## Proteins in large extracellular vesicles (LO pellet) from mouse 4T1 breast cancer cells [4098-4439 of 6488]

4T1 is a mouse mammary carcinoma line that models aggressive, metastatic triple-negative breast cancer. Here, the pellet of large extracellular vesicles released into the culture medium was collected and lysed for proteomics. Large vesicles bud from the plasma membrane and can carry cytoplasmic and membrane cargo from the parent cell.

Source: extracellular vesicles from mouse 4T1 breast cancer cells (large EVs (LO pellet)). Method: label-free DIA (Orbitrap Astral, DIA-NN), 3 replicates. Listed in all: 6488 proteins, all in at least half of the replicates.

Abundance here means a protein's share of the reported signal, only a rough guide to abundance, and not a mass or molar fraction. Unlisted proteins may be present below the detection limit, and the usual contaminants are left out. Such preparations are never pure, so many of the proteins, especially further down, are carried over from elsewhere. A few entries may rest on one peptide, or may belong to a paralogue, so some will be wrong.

| gene name | protein | abundance (ppm) | usual location |
| --- | --- | --- | --- |
| Ssh3 | Protein phosphatase Slingshot homolog 3 | 15 | cytoplasm and cytoskeleton |
| Bmpr2 | Bone morphogenetic protein receptor type-2 | 15 | cell membrane |
| Aox1 | Aldehyde oxidase 1 | 15 | cytoplasm |
| Abhd10 | Palmitoyl-protein thioesterase ABHD10, mitochondrial | 15 | mitochondrion |
| Ppip5k2 | Inositol hexakisphosphate and diphosphoinositol-pentakisphosphate kinase 2 | 15 | cytoplasm and cytosol |
| Armt1 | Damage-control phosphatase ARMT1 | 15 |  |
| Ankmy2 | Ankyrin repeat and MYND domain-containing protein 2 | 15 | cell projection and cilium |
| Cenpv | Centromere protein V | 15 | chromosome and centromere |
| Dennd3 | DENN domain-containing protein 3 | 15 | cytoplasm |
| Sympk | Symplekin | 15 | cytoplasm and cytoskeleton |
| Mrpl27 | Large ribosomal subunit protein bL27m | 15 | mitochondrion |
| Mthfsd | Methenyltetrahydrofolate synthase domain-containing protein | 15 |  |
| B4galt5 | Beta-1,4-galactosyltransferase 5 | 15 | Golgi |
| Lmbrd1 | Lysosomal cobalamin transport escort protein LMBD1 | 15 | endoplasmic reticulum and lysosome |
| Abca7 | ATP-binding cassette sub-family A member 7 | 15 | cell membrane and Golgi |
| Abcc5 | ATP-binding cassette sub-family C member 5 | 15 | basolateral cell membrane and Golgi |
| Poldip3 | Polymerase delta-interacting protein 3 | 15 | nucleus and cytoplasm |
| Nhsl3 | NHS-like protein 3 | 15 |  |
| Jtb | Protein JTB | 15 | membrane and mitochondrion |
| Plaur | Urokinase plasminogen activator surface receptor | 15 | cell membrane and secreted |
| Strbp | Spermatid perinuclear RNA-binding protein | 15 | cytoplasm and cytoskeleton |
| Timp2 | Metalloproteinase inhibitor 2 | 15 | secreted |
| Pigw | Glucosaminyl-phosphatidylinositol-acyltransferase PIGW | 15 | endoplasmic reticulum |
| Map7d1 | MAP7 domain-containing protein 1 | 15 | cytoplasm and cytoskeleton |
| Rfx1 | MHC class II regulatory factor RFX1 | 15 | nucleus |
| Pomt1 | Protein O-mannosyl-transferase 1 | 15 | endoplasmic reticulum |
| Ndufaf1 | Complex I intermediate-associated protein 30, mitochondrial | 15 | mitochondrion |
| Vti1a | Vesicle transport through interaction with t-SNAREs homolog 1A | 15 | Golgi |
| Porcn | Protein-serine O-palmitoleoyltransferase porcupine | 15 | endoplasmic reticulum |
| Nfyb | Nuclear transcription factor Y subunit beta | 15 | nucleus |
| Pofut1 | GDP-fucose protein O-fucosyltransferase 1 | 15 | endoplasmic reticulum |
| Timm10b | Mitochondrial import inner membrane translocase subunit Tim10 B | 15 | mitochondrion |
| Rmnd1 | Required for meiotic nuclear division protein 1 homolog | 15 | mitochondrion |
| Bag1 | BAG family molecular chaperone regulator 1 | 15 | nucleus and cytoplasm |
| Synj2 | Synaptojanin-2 | 15 | cytoplasm and cell membrane |
| Lyrm4 | LYR motif-containing protein 4 | 15 | mitochondrion and nucleus |
| Ripk1 | Receptor-interacting serine/threonine-protein kinase 1 | 15 | cytoplasm and cell membrane |
| Stn1 | CST complex subunit STN1 | 15 | nucleus and chromosome |
| Trappc6a | Trafficking protein particle complex subunit 6A | 15 | Golgi and endoplasmic reticulum |
| Inhba | Inhibin beta A chain | 15 | secreted |
| Ifnar2 | Interferon alpha/beta receptor 2 | 15 | cell membrane and secreted |
| Fam210a | Protein FAM210A | 15 | membrane and mitochondrion |
| Pwp2 | Periodic tryptophan protein 2 homolog | 15 | nucleus and nucleolus |
| Arih2 | E3 ubiquitin-protein ligase ARIH2 | 15 | nucleus and cytoplasm |
| Incenp | Inner centromere protein | 15 | chromosome and centromere |
| Rpl22l1 | Ribosomal protein eL22-like 1 | 15 |  |
| Akap9 | A-kinase anchor protein 9 | 15 | Golgi and cytoplasm |
| Asrgl1 | Isoaspartyl peptidase/L-asparaginase | 15 | cytoplasm |
| Rbm3 | RNA-binding protein 3 | 15 | nucleus and cytoplasm |
| Ldlrap1 | Low density lipoprotein receptor adapter protein 1 | 15 | cytoplasm |
| Lats1 | Serine/threonine-protein kinase LATS1 | 14 | cytoplasm and cytoskeleton |
| Polr2j | DNA-directed RNA polymerase II subunit RPB11 | 14 | nucleus |
| Yipf3 | Protein YIPF3 | 14 | cell membrane and Golgi |
| Wdr75 | WD repeat-containing protein 75 | 14 | nucleus and nucleolus |
| Elmod2 | ELMO domain-containing protein 2 | 14 |  |
| Prkd2 | Serine/threonine-protein kinase D2 | 14 | cytoplasm and cell membrane |
| Mrps9 | Small ribosomal subunit protein uS9m | 14 | mitochondrion |
| Syap1 | Synapse-associated protein 1 | 14 | cytoplasm and perinuclear region |
| Dym | Dymeclin | 14 | cytoplasm and Golgi |
| Cd99l2 | CD99 antigen-like protein 2 | 14 | cell membrane and cell junction |
| Usp32 | Ubiquitin carboxyl-terminal hydrolase 32 | 14 | Golgi |
| Kbtbd2 | Kelch repeat and BTB domain-containing protein 2 | 14 |  |
| Tnfsf9 | Tumor necrosis factor ligand superfamily member 9 | 14 | membrane |
| Nvl | Nuclear valosin-containing protein-like | 14 | nucleus and nucleolus |
| Usp48 | Ubiquitin carboxyl-terminal hydrolase 48 | 14 | cytoplasm and nucleus |
| Slc25a33 | Solute carrier family 25 member 33 | 14 | mitochondrion |
| Gsdme | Gasdermin-E | 14 | cell membrane and cytoplasm |
| Vamp5 | Vesicle-associated membrane protein 5 | 14 | cell membrane and endomembrane system |
| Lemd2 | LEM domain-containing protein 2 | 14 | nucleus and cytoplasm |
| Get1 | Guided entry of tail-anchored proteins factor 1 | 14 | endoplasmic reticulum |
| Mrpl37 | Large ribosomal subunit protein mL37 | 14 | mitochondrion |
| Stx18 | Syntaxin-18 | 14 | endoplasmic reticulum and Golgi |
| Thoc3 | THO complex subunit 3 | 14 | nucleus |
| Vps11 | Vacuolar protein sorting-associated protein 11 homolog | 14 | late endosome membrane and lysosome |
| Tpm2 | Tropomyosin beta chain | 14 | cytoplasm and cytoskeleton |
| Q9D8L0 | Uncharacterized protein C11orf52 homolog | 14 |  |
| Kif1b | Kinesin-like protein KIF1B | 14 | cytoplasm and cytoskeleton |
| Chst14 | Carbohydrate sulfotransferase 14 | 14 | Golgi |
| Lum | Lumican | 14 | secreted and extracellular space |
| Myd88 | Myeloid differentiation primary response protein MyD88 | 14 | cytoplasm and nucleus |
| Pex10 | Peroxisome biogenesis factor 10 | 14 | peroxisome |
| Tmem120a | Transmembrane protein 120A | 14 | cell membrane and nucleus |
| Tbc1d24 | TBC1 domain family member 24 | 14 | cell membrane and cytoplasm |
| Ptpmt1 | Phosphatidylglycerophosphatase and protein-tyrosine phosphatase 1 | 14 | mitochondrion |
| Map3k7 | Mitogen-activated protein kinase kinase kinase 7 | 14 | cytoplasm and cell membrane |
| Bcar1 | Breast cancer anti-estrogen resistance protein 1 | 14 | cell junction and focal adhesion |
| Csnk1g1 | Casein kinase I isoform gamma-1 | 14 | cytoplasm |
| Wars2 | Tryptophan--tRNA ligase, mitochondrial | 14 | mitochondrion |
| Ndst1 | Bifunctional heparan sulfate N-deacetylase/N-sulfotransferase 1 | 14 | Golgi |
| Prss23 | Serine protease 23 | 14 | secreted |
| Cdc40 | Pre-mRNA-processing factor 17 | 14 | nucleus |
| B4galnt3 | Beta-1,4-N-acetylgalactosaminyltransferase 3 | 14 | Golgi |
| Heg1 | Protein HEG homolog 1 | 14 | cell membrane and cell junction |
| Galnt12 | Polypeptide N-acetylgalactosaminyltransferase 12 | 14 | Golgi |
| Alg3 | Dol-P-Man:Man(5)GlcNAc(2)-PP-Dol alpha-1,3-mannosyltransferase | 14 | endoplasmic reticulum |
| Pacs2 | Phosphofurin acidic cluster sorting protein 2 | 14 | endoplasmic reticulum and mitochondrion |
| Ppp1r9b | Neurabin-2 | 14 | cytoplasm and cytoskeleton |
| Pelo | Protein pelota homolog | 14 | cytoplasm |
| Wipf2 | WAS/WASL-interacting protein family member 2 | 14 | cytoplasm and cytoskeleton |
| C2cd5 | C2 domain-containing protein 5 | 14 | cytoplasmic vesicle membrane and cytoplasm |
| Lrp6 | Low-density lipoprotein receptor-related protein 6 | 14 | cell membrane and endoplasmic reticulum |
| Atrx | Transcriptional regulator ATRX | 14 | nucleus and chromosome |
| Ntaq1 | Protein N-terminal glutamine amidohydrolase | 14 | cytoplasm and cytosol |
| Il23a | Interleukin-23 subunit alpha | 14 | secreted |
| Rars2 | Probable arginine--tRNA ligase, mitochondrial | 14 | mitochondrion |
| Lgmn | Legumain | 14 | lysosome |
| Tdrd3 | Tudor domain-containing protein 3 | 14 | cytoplasm and nucleus |
| Cnpy4 | Protein canopy homolog 4 | 14 | secreted |
| Aktip | AKT-interacting protein | 14 | cytoplasm and cell membrane |
| Ints7 | Integrator complex subunit 7 | 14 | nucleus and chromosome |
| Cpsf4 | Cleavage and polyadenylation specificity factor subunit 4 | 14 | nucleus |
| Lrrfip2 | Leucine-rich repeat flightless-interacting protein 2 | 14 |  |
| Rbm17 | Splicing factor 45 | 14 | nucleus |
| Tbl2 | Transducin beta-like protein 2 | 14 |  |
| Pafah2 | Platelet-activating factor acetylhydrolase 2, cytoplasmic | 14 | cytoplasm and membrane |
| Lig3 | DNA ligase 3 | 14 | nucleus |
| Mki67 | Proliferation marker protein Ki-67 | 14 | chromosome and nucleus |
| Ap4e1 | AP-4 complex subunit epsilon-1 | 14 | Golgi |
| Als2 | Alsin | 14 |  |
| Csrp2 | Cysteine and glycine-rich protein 2 | 14 | nucleus |
| Polr3d | DNA-directed RNA polymerase III subunit RPC4 | 14 | nucleus |
| Coq6 | Ubiquinone biosynthesis monooxygenase COQ6, mitochondrial | 14 | mitochondrion and Golgi |
| Gpat4 | Glycerol-3-phosphate acyltransferase 4 | 14 | endoplasmic reticulum |
| N4bp1 | NEDD4-binding protein 1 | 14 | cytoplasm and cytosol |
| Lipa | Lysosomal acid lipase/cholesteryl ester hydrolase | 14 | lysosome |
| Prss27 | Serine protease 27 | 14 | secreted |
| Suco | SUN domain-containing ossification factor | 14 | rough endoplasmic reticulum membrane |
| Irf3 | Interferon regulatory factor 3 | 14 | cytoplasm and nucleus |
| Fbln1 | Fibulin-1 | 14 | secreted and extracellular space |
| Coq8b | Atypical kinase COQ8B, mitochondrial | 14 | mitochondrion and cytoplasm |
| Prpf38a | Pre-mRNA-splicing factor 38A | 14 | nucleus |
| Dbt | Lipoamide acyltransferase component of branched-chain alpha-keto acid dehydrogenase complex, mitochondrial | 14 | mitochondrion |
| Them6 | Protein THEM6 | 14 | secreted |
| Map7 | Ensconsin | 14 | cytoplasm and perinuclear region |
| Dicer1 | Endoribonuclease Dicer | 14 | cytoplasm |
| Nup107 | Nuclear pore complex protein Nup107 | 14 | nucleus and nuclear pore complex |
| Haus5 | HAUS augmin-like complex subunit 5 | 14 | cytoplasm and cytoskeleton |
| Sh3glb2 | Endophilin-B2 | 14 | cytoplasm |
| Ppif | Peptidyl-prolyl cis-trans isomerase F, mitochondrial | 14 | mitochondrion |
| Pip4k2c | Phosphatidylinositol 5-phosphate 4-kinase type-2 gamma | 14 | endoplasmic reticulum and cytoplasm |
| Tuba8 | Tubulin alpha-8 chain | 14 | cytoplasm and cytoskeleton |
| Nol11 | Nucleolar protein 11 | 14 | nucleus and nucleolus |
| Dhrs3 | Short-chain dehydrogenase/reductase 3 | 14 | membrane |
| Ccn2 | CCN family member 2 | 14 | secreted and extracellular space |
| Kcnn4 | Intermediate conductance calcium-activated potassium channel protein 4 | 14 | cell membrane and cell projection |
| Man2a2 | Alpha-mannosidase 2x | 14 | Golgi |
| Gtf3c1 | General transcription factor 3C polypeptide 1 | 14 | nucleus |
| Rabgap1l | Rab GTPase-activating protein 1-like | 14 | early endosome and Golgi |
| Clptm1l | Lipid scramblase CLPTM1L | 14 | endoplasmic reticulum |
| Setd6 | N-lysine methyltransferase SETD6 | 14 | nucleus |
| Deptor | DEP domain-containing mTOR-interacting protein | 14 | lysosome |
| Tmem131 | Transmembrane protein 131 | 14 | membrane |
| St3gal1 | CMP-N-acetylneuraminate-beta-galactosamide-alpha-2,3-sialyltransferase 1 | 14 | Golgi and secreted |
| Rrm2b | Ribonucleoside-diphosphate reductase subunit M2 B | 14 | cytoplasm and nucleus |
| Adamts1 | A disintegrin and metalloproteinase with thrombospondin motifs 1 | 14 | secreted and extracellular space |
| Zdhhc18 | Palmitoyltransferase ZDHHC18 | 14 | Golgi |
| Vps50 | Syndetin | 14 | recycling endosome and membrane |
| Hook2 | Protein Hook homolog 2 | 14 | cytoplasm and cytoskeleton |
| Q8R092 | Protein C1orf43 homolog | 14 | membrane and Golgi |
| Pfn2 | Profilin-2 | 14 | cytoplasm and cytoskeleton |
| Rab28 | Ras-related protein Rab-28 | 14 | cell membrane and cytoplasm |
| Trappc9 | Trafficking protein particle complex subunit 9 | 14 | Golgi and endoplasmic reticulum |
| Sipa1 | Signal-induced proliferation-associated protein 1 | 14 | nucleus and cytoplasm |
| Med23 | Mediator of RNA polymerase II transcription subunit 23 | 14 | nucleus |
| Uck1 | Uridine-cytidine kinase 1 | 14 |  |
| Pkd2 | Polycystin-2 | 14 | cell projection and cilium membrane |
| Ssu72 | RNA polymerase II subunit A C-terminal domain phosphatase SSU72 | 14 | nucleus and cytoplasm |
| Haus4 | HAUS augmin-like complex subunit 4 | 14 | cytoplasm and cytoskeleton |
| Gosr2 | Golgi SNAP receptor complex member 2 | 14 | Golgi and endoplasmic reticulum |
| Ctc1 | CST complex subunit CTC1 | 14 | nucleus and chromosome |
| Fnbp4 | Formin-binding protein 4 | 13 |  |
| Atg12 | Ubiquitin-like protein ATG12 | 13 | cytoplasm and preautophagosomal structure membrane |
| Tm2d2 | TM2 domain-containing protein 2 | 13 | membrane |
| Akap8 | A-kinase anchor protein 8 | 13 | nucleus and nucleolus |
| Dusp3 | Dual specificity protein phosphatase 3 | 13 | nucleus and cytoplasm |
| Ttc39c | Tetratricopeptide repeat protein 39C | 13 |  |
| Qrich1 | Transcriptional regulator QRICH1 | 13 | nucleus and cytoplasm |
| Wdr89 | WD repeat-containing protein 89 | 13 |  |
| Sult1d1 | Sulfotransferase 1 family member D1 | 13 | cytoplasm |
| Tbl3 | Transducin beta-like protein 3 | 13 | nucleus and nucleolus |
| Il13ra1 | Interleukin-13 receptor subunit alpha-1 | 13 | membrane |
| Uck2 | Uridine-cytidine kinase 2 | 13 |  |
| Eogt | EGF domain-specific O-linked N-acetylglucosamine transferase | 13 | endoplasmic reticulum |
| Vars2 | Valine--tRNA ligase, mitochondrial | 13 | mitochondrion |
| Eef1akmt1 | EEF1A lysine methyltransferase 1 | 13 | cytoplasm |
| Paf1 | RNA polymerase II-associated factor 1 homolog | 13 | nucleus |
| Stat2 | Signal transducer and activator of transcription 2 | 13 | cytoplasm and nucleus |
| Mpi | Mannose-6-phosphate isomerase | 13 | cytoplasm |
| Sgms2 | Phosphatidylcholine:ceramide cholinephosphotransferase 2 | 13 | cell membrane and Golgi |
| Wdr35 | WD repeat-containing protein 35 | 13 | cytoplasm and cytoskeleton |
| Rrp9 | U3 small nucleolar RNA-interacting protein 2 | 13 | nucleus and nucleolus |
| Bcr | Breakpoint cluster region protein | 13 | postsynaptic density and cell projection |
| Smim15 | Small integral membrane protein 15 | 13 | membrane |
| Cnnm2 | Metal transporter CNNM2 | 13 | cell membrane |
| Proser2 | Proline and serine-rich protein 2 | 13 |  |
| Bckdha | 2-oxoisovalerate dehydrogenase subunit alpha, mitochondrial | 13 | mitochondrion |
| Dda1 | DET1- and DDB1-associated protein 1 | 13 |  |
| Nectin1 | Nectin-1 | 13 | cell membrane and cell junction |
| Helz | Probable helicase with zinc finger domain | 13 | nucleus |
| Tpst2 | Protein-tyrosine sulfotransferase 2 | 13 | Golgi |
| Mrpl17 | Large ribosomal subunit protein bL17m | 13 | mitochondrion |
| Plekhm2 | Pleckstrin homology domain-containing family M member 2 | 13 | cytoplasm and lysosome |
| Cdca8 | Borealin | 13 | nucleus and nucleolus |
| Evi5 | Ecotropic viral integration site 5 protein | 13 | nucleus and cytoplasm |
| Rgs12 | Regulator of G-protein signaling 12 | 13 | nucleus and cytoplasm |
| Trappc13 | Trafficking protein particle complex subunit 13 | 13 |  |
| Ndufaf7 | Protein arginine methyltransferase NDUFAF7, mitochondrial | 13 | mitochondrion |
| F8a1 | 40-kDa huntingtin-associated protein | 13 | cytoplasm and nucleus |
| Tram2 | Translocating chain-associated membrane protein 2 | 13 | membrane |
| Pcbp3 | Poly(rC)-binding protein 3 | 13 | cytoplasm |
| Lxn | Latexin | 13 | cytoplasm |
| Sgpp1 | Sphingosine-1-phosphate phosphatase 1 | 13 | endoplasmic reticulum and cell membrane |
| Supv3l1 | ATP-dependent RNA helicase SUPV3L1, mitochondrial | 13 | nucleus and mitochondrion |
| Rint1 | RAD50-interacting protein 1 | 13 | cytoplasm and endoplasmic reticulum |
| Pde6d | Retinal rod rhodopsin-sensitive cGMP 3',5'-cyclic phosphodiesterase subunit delta | 13 | cytoplasm and cytosol |
| Depdc5 | GATOR1 complex protein DEPDC5 | 13 | lysosome and cytoplasm |
| Kyat1 | Kynurenine--oxoglutarate transaminase 1 | 13 | cytoplasm and cytosol |
| Eri3 | ERI1 exoribonuclease 3 | 13 |  |
| Abhd16a | Phosphatidylserine lipase ABHD16A | 13 | membrane |
| Timm21 | Mitochondrial import inner membrane translocase subunit Tim21 | 13 | mitochondrion |
| Paip2 | Polyadenylate-binding protein-interacting protein 2 | 13 | cytoplasm |
| Tmem231 | Transmembrane protein 231 | 13 | cell projection and cilium membrane |
| Exosc1 | Exosome complex component CSL4 | 13 | nucleus and nucleolus |
| Tmem161a | Transmembrane protein 161A | 13 | membrane |
| Kdm5c | Lysine-specific demethylase 5C | 13 | nucleus |
| Rbm4 | RNA-binding protein 4 | 13 | nucleus and nucleolus |
| Dnajc9 | DnaJ homolog subfamily C member 9 | 13 | nucleus and cytoplasm |
| Ubap1 | Ubiquitin-associated protein 1 | 13 | cytoplasm and cytosol |
| Scpep1 | Retinoid-inducible serine carboxypeptidase | 13 | secreted |
| Ccdc167 | Coiled-coil domain-containing protein 167 | 13 | membrane |
| Pigb | GPI alpha-1,2-mannosyltransferase 3 | 13 | endoplasmic reticulum |
| Msi2 | RNA-binding protein Musashi homolog 2 | 13 | cytoplasm |
| Katnb1 | Katanin p80 WD40 repeat-containing subunit B1 | 13 | cytoplasm and cytoskeleton |
| Elp5 | Elongator complex protein 5 | 13 | nucleus and cytoplasm |
| Hs3st1 | Heparan sulfate glucosamine 3-O-sulfotransferase 1 | 13 | Golgi |
| Otulin | Ubiquitin thioesterase otulin | 13 | cytoplasm |
| Slc67a1 | Solute carrier family 22 member 18 | 13 | apical cell membrane |
| Xxylt1 | Xyloside xylosyltransferase 1 | 13 | endoplasmic reticulum |
| Uqcc1 | Ubiquinol-cytochrome c reductase complex assembly factor 1 | 13 | mitochondrion and cytoplasmic vesicle |
| Tmem50a | Transmembrane protein 50A | 13 | membrane |
| Cers2 | Ceramide synthase 2 | 13 | endoplasmic reticulum |
| Smim7 | Small integral membrane protein 7 | 13 | membrane |
| Nup210 | Nuclear pore membrane glycoprotein 210 | 13 | nucleus and nuclear pore complex |
| Nacc1 | Nucleus accumbens-associated protein 1 | 13 | nucleus and cytoplasm |
| Mrpl53 | Large ribosomal subunit protein mL53 | 13 | mitochondrion |
| Ubtf | Nucleolar transcription factor 1 | 13 | nucleus and nucleolus |
| Chmp1b1 | Charged multivesicular body protein 1B1 | 13 | cytoplasm and cytosol |
| Nbn | Nibrin | 13 | nucleus and chromosome |
| Pxn | Paxillin | 13 | cytoplasm and cytoskeleton |
| Acsf2 | Medium-chain acyl-CoA ligase ACSF2, mitochondrial | 13 | mitochondrion |
| Bacc1 | BPTF-associated chromatin complex component 1 | 13 | nucleus |
| Brd4 | Bromodomain-containing protein 4 | 13 | nucleus and chromosome |
| Ikbke | Inhibitor of nuclear factor kappa-B kinase subunit epsilon | 13 | cytoplasm and nucleus |
| Mrpl43 | Large ribosomal subunit protein mL43 | 13 | mitochondrion |
| Sik3 | Serine/threonine-protein kinase SIK3 | 13 | cytoplasm |
| Mrpl23 | Large ribosomal subunit protein uL23m | 13 | mitochondrion |
| Q91Z58 | Uncharacterized protein C6orf132 homolog | 13 |  |
| Nle1 | Notchless protein homolog 1 | 13 | nucleus and nucleolus |
| Tyms | Thymidylate synthase | 13 | nucleus and cytoplasm |
| Ufc1 | Ubiquitin-fold modifier-conjugating enzyme 1 | 13 |  |
| Ncaph | Condensin complex subunit 2 | 13 | nucleus and cytoplasm |
| Fahd2a | Oxaloacetate tautomerase Fahd2a, mitochondrial | 13 | mitochondrion |
| Chrac1 | Chromatin accessibility complex protein 1 | 13 | nucleus |
| Cast | Calpastatin | 13 |  |
| Pip5k1c | Phosphatidylinositol 4-phosphate 5-kinase type-1 gamma | 13 | cell membrane and endomembrane system |
| Pank2 | Pantothenate kinase 2, mitochondrial | 13 | cytoplasm and cytosol |
| Edem3 | ER degradation-enhancing alpha-mannosidase-like protein 3 | 13 | endoplasmic reticulum |
| Cpt2 | Carnitine O-palmitoyltransferase 2, mitochondrial | 13 | mitochondrion |
| Tmem147 | BOS complex subunit TMEM147 | 13 | endoplasmic reticulum and nucleus |
| Ano8 | Anoctamin-8 | 13 | cell membrane |
| Slc44a4 | Choline transporter-like protein 4 | 13 | membrane and apical cell membrane |
| Nup188 | Nucleoporin NUP188 | 13 | nucleus and nuclear pore complex |
| Otud7b | OTU domain-containing protein 7B | 13 | cytoplasm and nucleus |
| Ccdc127 | Coiled-coil domain-containing protein 127 | 13 |  |
| Mrps2 | Small ribosomal subunit protein uS2m | 13 | mitochondrion |
| Kdm2a | Lysine-specific demethylase 2A | 13 | nucleus and nucleoplasm |
| Ncdn | Neurochondrin | 13 | cytoplasm and cytosol |
| Plekhh2 | Pleckstrin homology domain-containing family H member 2 | 13 | cytoplasm and cytoskeleton |
| Card9 | Caspase recruitment domain-containing protein 9 | 13 | cytoplasm |
| Rprd1a | Regulation of nuclear pre-mRNA domain-containing protein 1A | 13 | nucleus |
| Muc4 | Mucin-4 | 13 | cell membrane and secreted |
| Q3UE31 | Uncharacterized protein KIAA0930 homolog | 13 |  |
| Ythdf1 | YTH domain-containing family protein 1 | 13 | cytoplasm and p-body |
| Eepd1 | Endonuclease/exonuclease/phosphatase family domain-containing protein 1 | 13 |  |
| Ifi211 | Interferon-activable protein 211 | 12 | nucleus |
| Hexd | Hexosaminidase D | 12 | cytoplasm and nucleus |
| Ankle1 | Ankyrin repeat and LEM domain-containing protein 1 | 12 | cytoplasm and nucleus |
| Mrpl49 | Large ribosomal subunit protein mL49 | 12 | mitochondrion |
| Slc4a8 | Electroneutral sodium bicarbonate exchanger 1 | 12 | cell membrane and apical cell membrane |
| Mboat1 | Membrane-bound glycerophospholipid O-acyltransferase 1 | 12 | endoplasmic reticulum |
| Osbpl10 | Oxysterol-binding protein-related protein 10 | 12 | cytoplasm and cytoskeleton |
| Cers5 | Ceramide synthase 5 | 12 | endoplasmic reticulum |
| Gna12 | Guanine nucleotide-binding protein subunit alpha-12 | 12 | cell membrane and lateral cell membrane |
| Ndor1 | NADPH-dependent diflavin oxidoreductase 1 | 12 | cytoplasm and perinuclear region |
| Nadsyn1 | Glutamine-dependent NAD(+) synthetase | 12 |  |
| Tmem160 | Transmembrane protein 160 | 12 | mitochondrion |
| Xpnpep3 | Xaa-Pro aminopeptidase 3 | 12 | mitochondrion and cytoplasm |
| Erlec1 | Endoplasmic reticulum lectin 1 | 12 | endoplasmic reticulum |
| Col6a2 | Collagen alpha-2(VI) chain | 12 | secreted and extracellular space |
| Ica1 | Islet cell autoantigen 1 | 12 | cytoplasm and cytosol |
| Sil1 | Nucleotide exchange factor SIL1 | 12 | endoplasmic reticulum |
| Stim1 | Stromal interaction molecule 1 | 12 | cell membrane and endoplasmic reticulum |
| Scfd2 | Sec1 family domain-containing protein 2 | 12 |  |
| Ap4b1 | AP-4 complex subunit beta-1 | 12 | Golgi |
| Ppp4r2 | Serine/threonine-protein phosphatase 4 regulatory subunit 2 | 12 | cytoplasm and cytoskeleton |
| Ube2d1 | Ubiquitin-conjugating enzyme E2 D1 | 12 | cytoplasm |
| Sun2 | SUN domain-containing protein 2 | 12 | nucleus and endosome membrane |
| Coq7 | NADPH-dependent 3-demethoxyubiquinone 3-hydroxylase, mitochondrial | 12 | mitochondrion |
| Mapk8ip3 | C-Jun-amino-terminal kinase-interacting protein 3 | 12 | cytoplasm and Golgi |
| Reep3 | Receptor expression-enhancing protein 3 | 12 | endoplasmic reticulum |
| Nup98 | Nuclear pore complex protein Nup98-Nup96 | 12 | nucleus and nuclear pore complex |
| Atg4b | Cysteine protease ATG4B | 12 | cytoplasm and cytosol |
| Iws1 | Protein IWS1 homolog | 12 | nucleus |
| Zfand1 | AN1-type zinc finger protein 1 | 12 | cytoplasm and stress granule |
| Mfap3 | Microfibril-associated glycoprotein 3 | 12 | cell membrane |
| St3gal2 | CMP-N-acetylneuraminate-beta-galactosamide-alpha-2,3-sialyltransferase 2 | 12 | Golgi and secreted |
| Pan3 | PAN2-PAN3 deadenylation complex subunit Pan3 | 12 | cytoplasm and p-body |
| Fam76b | Protein FAM76B | 12 | nucleus |
| Chek1 | Serine/threonine-protein kinase Chk1 | 12 | nucleus and chromosome |
| Bltp2 | Bridge-like lipid transfer protein family member 2 | 12 | cell membrane and endoplasmic reticulum |
| Golga2 | Golgin subfamily A member 2 | 12 | Golgi and endoplasmic reticulum |
| Cyb561a3 | Lysosomal membrane ascorbate-dependent ferrireductase CYB561A3 | 12 | late endosome membrane and lysosome |
| Unc5b | Netrin receptor UNC5B | 12 | cell membrane and membrane raft |
| Pdgfa | Platelet-derived growth factor subunit A | 12 | secreted |
| Ago1 | Protein argonaute-1 | 12 | cytoplasm and p-body |
| Serhl | Serine hydrolase-like protein | 12 | cytoplasm and perinuclear region |
| Znf598 | E3 ubiquitin-protein ligase ZNF598 | 12 | cytoplasm and cytosol |
| Ndfip1 | NEDD4 family-interacting protein 1 | 12 | endosome membrane and Golgi |
| Notch3 | Neurogenic locus notch homolog protein 3 | 12 | cell membrane and nucleus |
| Yif1a | Protein YIF1A | 12 | endoplasmic reticulum and Golgi |
| Stambp | STAM-binding protein | 12 | nucleus and membrane |
| Fgfr1op2 | FGFR1 oncogene partner 2 homolog | 12 | cytoplasm |
| Usp38 | Ubiquitin carboxyl-terminal hydrolase 38 | 12 | cytoplasm and nucleus |
| Gatad2a | Transcriptional repressor p66 alpha | 12 | nucleus and chromosome |
| Iqcb1 | IQ calmodulin-binding motif-containing protein 1 | 12 | cytoplasm and cytoskeleton |
| Mrpl20 | Large ribosomal subunit protein bL20m | 12 | mitochondrion |
| B3gat3 | Galactosylgalactosylxylosylprotein 3-beta-glucuronosyltransferase 3 | 12 | Golgi |
| Hsdl2 | Hydroxysteroid dehydrogenase-like protein 2 | 12 | peroxisome and mitochondrion |
| Nudt13 | NAD(P)H pyrophosphatase NUDT13, mitochondrial | 12 | mitochondrion |
| Nt5dc3 | 5'-nucleotidase domain-containing protein 3 | 12 |  |
| Lsm4 | U6 snRNA-associated Sm-like protein LSm4 | 12 | nucleus |
| Rhot2 | Mitochondrial Rho GTPase 2 | 12 | mitochondrion |